Plasma metabolites in stage 1 breast cancer versus healthy women by LC-MS

Plasma from women with stage 1 breast cancer, in which the tumour is small and has not spread beyond nearby tissue, was compared with plasma from women without cancer. Reversed-phase liquid chromatography–time-of-flight mass spectrometry was used to measure circulating small molecules.

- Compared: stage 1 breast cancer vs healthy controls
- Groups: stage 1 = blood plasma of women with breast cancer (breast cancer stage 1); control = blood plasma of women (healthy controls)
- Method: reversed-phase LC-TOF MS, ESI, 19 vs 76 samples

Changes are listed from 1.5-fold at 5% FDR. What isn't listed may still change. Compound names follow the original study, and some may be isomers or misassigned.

Of 92 compounds compared, 10 were higher and 1 lower in “stage 1” than in “control”.

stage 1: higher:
- 3-Pyridylacetic acid; 3x, q=0.008
- Bilirubin; 2.4x, q=0.006
- CAR 10:0; 2.3x, q=0.0005
- 3-Succinoylpyridine; 2x, q=0.02
- 3-Indolepropionic acid; 1.8x, q=0.01
- Progesterone; 1.7x, q=0.0009
- CAR 8:0; 1.7x, q=0.01
- Lysine; 1.6x, q=0.006
- CAR 6:0; 1.5x, q=0.006
- CAR 16:1; 1.5x, q=0.02

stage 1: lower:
- Glycerophosphocholine; 2.9x, q=2e-13

Several acylcarnitines, the forms in which fatty acids are carried into mitochondria (CAR 6:0, 8:0, 10:0 and 16:1), were higher in patients, while glycerophosphocholine was lower. 3-Pyridylacetic acid and 3-succinoylpyridine are breakdown products of nicotine, so they may reflect differences in tobacco use rather than the tumour. Progesterone could differ with menopausal status or age if the groups were not matched for these.